## Blmh Bleomycin hydrolase in Mus musculus [Q8R016] (entries 1 to 229 of 458)

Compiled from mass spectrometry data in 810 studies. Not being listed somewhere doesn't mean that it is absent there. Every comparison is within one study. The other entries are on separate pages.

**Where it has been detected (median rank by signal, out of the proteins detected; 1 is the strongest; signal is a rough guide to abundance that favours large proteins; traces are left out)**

- γδT17 cells; #79 of 6100 (1 study)
- activated T cells; #72 of 2300 (1 study)
- forepaw; #150 of 3500 (1 study)
- saliva; #140 of 2700 (1 study)
- blood myeloid cells; #220 of 6000 (1 study)
- brain interstitial fluid; #64 of 510 (1 study)
- reticulocytes; #160 of 2000 (1 study)
- neuroblastoma tumor; #370 of 8200 (2 studies, 250 to 490)
- blood serum; #120 of 790 (2 studies, 110 to 130)
- neural progenitor cells; #310 of 4600 (2 studies, 240 to 380)
- activated splenocytes; #340 of 5000 (1 study)
- B16 cells; #370 of 5600 (1 study)
- Ba/F3 cells; #350 of 4900 (3 studies, 260 to 440)
- retinal progenitor cells; #360 of 4700 (1 study)
- paw skin; #430 of 6900 (2 studies, 230 to 640)
- gastruloids; #380 of 5000 (1 study)
- blood progenitor cells; #500 of 8300 (1 study)
- neocortex; #400 of 5100 (1 study)
- lens; #310 of 3100 (2 studies, 300 to 320)
- cardiac outflow tract; #450 of 6200 (1 study)
- blood basophils; #350 of 3700 (1 study)
- mesangial cells; #340 of 3500 (1 study)
- head; #450 of 5800 (1 study)
- IMG microglial cells; #520 of 7700 (2 studies, 270 to 760)
- spermatogonia; #460 of 5900 (2 studies, 320 to 590)
- cortico-hippocampal neurons; #370 of 3800 (1 study)
- back skin; #360 of 3600 (1 study)
- pluripotent stem cells; #500 of 7000 (1 study)
- embryo head; #520 of 7400 (1 study)
- cortical cultures (Mus musculus with Human alphaherpesvirus 1); #390 of 4100 (1 study)
- nucleus pulposus; #390 of 4300 (1 study)
- glomeruli; #600 of 9700 (1 study)
- skin fibroblasts; #460 of 5400 (1 study)
- cortical cultures; #410 of 4200 (1 study)
- posterior presomitic mesoderm; #540 of 7400 (1 study)
- spinal cord stem cell cultures; #440 of 4900 (1 study)
- anterior presomitic mesoderm; #560 of 7500 (1 study)
- astrocytes; #550 of 6800 (2 studies, 160 to 940)
- lens fiber cells; #320 of 2300 (1 study)
- liver endothelial cells; #430 of 4100 (1 study)
- rod photoreceptors; #220 of 1100 (1 study)
- somites; #600 of 7500 (1 study)
- bone marrow inflammatory monocytes; #570 of 6700 (1 study)
- fetal liver HSPCs; #430 of 3800 (1 study)
- macrophages; #520 of 5500 (2 studies, 440 to 600)
- peritoneal mast cells; #480 of 4700 (1 study)
- thymus; #630 of 7800 (3 studies, 360 to 1300)
- lymph node T cells; #590 of 7000 (1 study)
- neural stem cells; #420 of 3600 (4 studies, 190 to 670)
- spinal cord macrophages; #660 of 8400 (1 study)
- urine; #330 of 2000 (1 study)
- synovial fluid; #330 of 2000 (1 study)
- cultured hippocampal neurons; #500 of 4400 (1 study)
- skin; #390 of 2600 (4 studies, 200 to 600)
- Hoxb8-derived macrophages; #560 of 5100 (2 studies, 470 to 640)
- NSC-34 cells; #620 of 6300 (1 study)
- BV-2 cells; #630 of 6000 (5 studies, 460 to 990)
- kidney glomerulus; #760 of 8800 (1 study)
- AML cells; #610 of 5600 (1 study)
- LLC cells; #600 of 5500 (1 study)
- embryonic cerebral cortex; #640 of 6200 (2 studies, 520 to 770)
- glomerular endothelial cells; #530 of 4000 (1 study)
- bEnd.3 cells; #610 of 5300 (2 studies, 600 to 620)
- neural retina; #660 of 6200 (2 studies, 660 to 670)
- spermatocytes; #700 of 7000 (1 study)
- rectus femoris muscle; #440 of 2700 (1 study)
- preosteoclasts; #640 of 5600 (1 study)
- bone marrow monocytes; #550 of 4100 (1 study)
- MIN6 cells; #660 of 5600 (2 studies, 480 to 840)
- CGR8 cells; #690 of 6000 (1 study)
- BMA3.1A7 cells; #670 of 5500 (1 study)
- cortical neurons (Mus musculus with West Nile virus); #630 of 4800 (1 study)
- Th2 cells; #770 of 7200 (2 studies, 390 to 1200)
- CD4+ T cells; #710 of 6100 (9 studies, middle half 680 to 1100)
- pre-B cells; #500 of 3000 (2 studies, 480 to 530)
- spleen T cells; #530 of 3300 (1 study)
- activated B cells; #820 of 7800 (2 studies, 560 to 1100)
- thoracic aorta; #840 of 7900 (1 study)
- ML-1 cells; #790 of 7000 (1 study)
- sperm; #610 of 4200 (3 studies, 380 to 880)
- hippocampal neurons; #810 of 7300 (2 studies, 540 to 1100)
- natural killer cells; #640 of 4600 (2 studies, 590 to 700)
- embryonic stem cells; #680 of 4900 (25 studies, middle half 470 to 940)
- peripheral nerve; #530 of 2900 (1 study)
- N9 microglia; #790 of 6300 (1 study)
- subcutaneous white adipose tissue; #790 of 6100 (3 studies, 550 to 1100)
- ascites; #390 of 1500 (2 studies, 360 to 420)
- tear fluid; #370 of 1300 (2 studies, 270 to 460)
- cytotoxic T cells; #830 of 6600 (5 studies, 520 to 990)
- spleen; #820 of 6300 (12 studies, middle half 610 to 960)
- embryo; #770 of 5400 (2 studies, 580 to 950)
- brainstem; #730 of 5000 (2 studies, 530 to 940)
- spinal cord neural stem cells; #770 of 5400 (1 study)
- pancreatic epithelial cells; #770 of 5400 (1 study)
- cortical projection neurons; #400 of 1400 (1 study)
- soleus muscle; #710 of 4500 (6 studies, 200 to 1700)
- bone marrow pro/pre-B cells; #700 of 4200 (1 study)
- ear dermis; #480 of 2000 (1 study)
- primary neurons; #780 of 5000 (2 studies, 500 to 1100)
- Hepa 1-6 cells; #870 of 6100 (2 studies, 740 to 990)
- LM3 cells; #840 of 5800 (1 study)
- retina; #620 of 3100 (15 studies, middle half 580 to 760)
- epididymal white adipose tissue; #770 of 4800 (5 studies, 610 to 1100)
- diaphragm; #880 of 6100 (1 study)
- sciatic nerve; #840 of 5500 (6 studies, 330 to 1200)
- mast cells; #920 of 6600 (1 study)
- CD8+ T cells; #920 of 6500 (14 studies, middle half 760 to 1200)
- T-cell blasts; #740 of 4100 (1 study)
- cortex; #660 of 3400 (4 studies, 550 to 900)
- nucleus accumbens; #670 of 3400 (2 studies, 470 to 880)
- pancreatic islets; #870 of 5700 (6 studies, 430 to 1200)
- feces (microbial community with Mus musculus); #320 of 750 (1 study)
- microglia; #870 of 5600 (10 studies, middle half 620 to 1200)
- corpus callosum; #830 of 5100 (2 studies, 710 to 960)
- NCU10K cells; #700 of 3600 (1 study)
- blood plasma; #340 of 840 (9 studies, middle half 320 to 420)
- E0771 cells; #920 of 6000 (1 study)
- GT1-7 cells; #720 of 3700 (1 study)
- T cells; #930 of 6100 (3 studies, 340 to 1000)
- muscle; #700 of 3500 (2 studies, 580 to 830)
- bone marrow neutrophils; #730 of 3700 (4 studies, 550 to 1600)
- preMegE bone marrow progenitors; #780 of 4200 (1 study)
- large intestine; #1000 of 7300 (1 study)
- cortical neurons; #870 of 5200 (8 studies, middle half 620 to 1100)
- oocytes; #520 of 1800 (6 studies, 400 to 990)
- cultured microglia; #1000 of 7000 (1 study)
- gonadal white adipocytes; #1100 of 7600 (1 study)
- striatum; #890 of 5100 (9 studies, middle half 790 to 960)
- lung tumor; #870 of 5000 (2 studies, 840 to 900)
- hematopoietic progenitor cells; #1000 of 6600 (1 study)
- cortical astrocytes; #790 of 3900 (2 studies, 600 to 980)
- preCFU-E bone marrow progenitors; #840 of 4400 (1 study)
- cerebral cortex; #860 of 4500 (15 studies, middle half 610 to 940)
- kidney; #910 of 5100 (25 studies, middle half 730 to 1200)
- superior mesenteric artery; #630 of 2400 (1 study)
- B cells; #1000 of 6000 (3 studies, 810 to 1000)
- dorsal root ganglion; #1100 of 7900 (3 studies, 400 to 1500)
- liver sinusoidal endothelial cells; #1100 of 6500 (1 study)
- skeletal muscle fibers; #560 of 1800 (1 study)
- immortalized macrophages; #770 of 3400 (2 studies, 690 to 860)
- calvaria; #890 of 4600 (1 study)
- leukemia stem cells; #1000 of 6100 (2 studies, 700 to 1400)
- fibroblasts; #1100 of 6400 (2 studies, 810 to 1300)
- colonic mucus; #520 of 1500 (1 study)
- Pfa1 embryonic fibroblasts; #590 of 1900 (1 study)
- dentate gyrus granule cell layer; #830 of 3700 (1 study)
- back skin dermis; #590 of 1900 (1 study)
- lineage-negative bone marrow cells; #870 of 4000 (1 study)
- stomach; #1200 of 7700 (3 studies, 470 to 1700)
- bronchoalveolar lavage fluid; #600 of 1900 (2 studies, 510 to 680)
- jejunum; #1000 of 5400 (3 studies, 580 to 1100)
- prefrontal cortex; #1000 of 5600 (4 studies, 560 to 1300)
- C2C12 cells; #1100 of 6100 (2 studies, 700 to 1500)
- brain; #930 of 4400 (45 studies, middle half 740 to 1100)
- immortalized bone marrow-derived macrophages; #930 of 4400 (5 studies, 440 to 1200)
- lung; #1100 of 5700 (19 studies, middle half 880 to 1500)
- thalamus; #1000 of 5200 (2 studies, 910 to 1100)
- MII oocytes; #1000 of 5200 (3 studies, 830 to 1900)
- pancreas; #990 of 4800 (4 studies, 670 to 1400)
- bone marrow; #960 of 4400 (4 studies, 800 to 1300)
- ovary; #1200 of 6900 (2 studies, 1100 to 1300)
- gonadal adipose tissue; #1200 of 6400 (1 study)
- hypothalamus; #1000 of 5000 (8 studies, middle half 750 to 1100)
- iKras PDAC cells; #1100 of 5100 (1 study)
- CLU177 cells; #940 of 4100 (1 study)
- cerebrospinal fluid; #640 of 1900 (4 studies, 580 to 990)
- olfactory bulb; #890 of 3600 (3 studies, 430 to 1200)
- Neuro-2a cells; #1200 of 6900 (3 studies, 410 to 1300)
- skeletal muscle; #850 of 3300 (15 studies, middle half 590 to 1100)
- aortic root; #740 of 2400 (1 study)
- forearm bone; #1200 of 6400 (1 study)
- peritoneal macrophages; #1200 of 6800 (1 study)
- LSK hematopoietic stem and progenitor cells; #590 of 1500 (1 study)
- lung neutrophils; #950 of 4000 (2 studies, 690 to 1200)
- NIH-3T3 cells; #1000 of 4600 (8 studies, middle half 930 to 1700)
- Hoxb8 progenitor cells; #1000 of 4800 (1 study)
- spleen B cells; #1200 of 5900 (2 studies, 760 to 1600)
- aorta; #960 of 4000 (4 studies, 760 to 2000)
- Pfa1 cells; #970 of 4100 (1 study)
- inhibitory forebrain neurons; #940 of 3800 (1 study)
- cone photoreceptors; #510 of 1100 (1 study)
- C2C12 myotubes; #930 of 3700 (4 studies, 690 to 2000)
- extensor digitorum longus muscle; #900 of 3400 (2 studies, 820 to 990)
- hippocampus; #1000 of 4300 (42 studies, middle half 810 to 1100)
- cardiomyocytes; #970 of 3900 (2 studies, 820 to 1100)
- ileum; #1200 of 6100 (1 study)
- gastrocnemius muscle; #860 of 3100 (6 studies, 150 to 1000)
- small intestine; #1200 of 6000 (2 studies, 800 to 1600)
- bone marrow-derived macrophages; #930 of 3600 (13 studies, middle half 770 to 1100)
- round spermatids; #1200 of 6100 (2 studies, 1000 to 1400)
- testis; #1100 of 5200 (9 studies, middle half 840 to 1200)
- RAW264.7 cells (Mus musculus with Streptococcus suis); #840 of 2800 (1 study)
- spinal cord; #910 of 3300 (5 studies, 570 to 1200)
- bone marrow stromal cells; #450 of 800 (1 study)
- 2-cell embryo; #760 of 2200 (1 study)
- cecum; #1000 of 4200 (1 study)
- pelvis; #1300 of 6100 (1 study)
- subcutaneous adipose tissue; #1300 of 6200 (2 studies, 1100 to 1400)
- mammary tumor cells; #850 of 2800 (2 studies, 620 to 1100)
- liver; #1100 of 4800 (85 studies, middle half 870 to 1300)
- intestinal organoids; #1100 of 4600 (3 studies, 490 to 1200)
- muscle satellite cells; #840 of 2700 (1 study)
- MH22a cells; #1300 of 6300 (1 study)
- triceps brachii muscle; #730 of 2000 (1 study)
- naive CD8+ T cells; #1100 of 4700 (2 studies, 870 to 1400)
- Hoxb8-derived neutrophils; #1000 of 3900 (1 study)
- peritoneal exudate cells; #1100 of 4700 (1 study)
- mIMCD-3 cells; #1200 of 5100 (2 studies, 1000 to 1400)
- ventral tegmental area; #950 of 3200 (1 study)
- reprogrammed hepatocytes; #1100 of 3800 (1 study)
- forebrain; #1200 of 4700 (2 studies, 1100 to 1200)
- granulosa cells; #980 of 3200 (1 study)
- tenocytes; #1400 of 6200 (1 study)
- femur; #1400 of 6200 (1 study)
- MutuDC cells; #1400 of 6400 (1 study)
- brain endothelial cells; #1100 of 4300 (5 studies, 550 to 1600)
- right atrium; #1300 of 5500 (2 studies, 750 to 1800)
- podocytes; #1300 of 5500 (2 studies, 1200 to 1400)
- midbrain; #1300 of 5100 (1 study)
- glomerulus; #1200 of 4200 (5 studies, 440 to 2500)
- medial prefrontal cortex; #880 of 2400 (1 study)
- left atrium; #1300 of 5300 (2 studies, 870 to 1700)
- RAW264.7 cells; #1300 of 4900 (5 studies, 740 to 2200)
- oocytes and preimplantation embryos; #930 of 2600 (1 study)
- calvarial osteoblasts; #1300 of 4800 (1 study)
- hepatocytes; #1100 of 3900 (5 studies, 430 to 3700)
- cerebellum; #1100 of 3600 (11 studies, middle half 900 to 1200)
- cecal submucosal edema; #830 of 2100 (1 study)
- late 2-cell embryo; #1300 of 5200 (2 studies, 840 to 1800)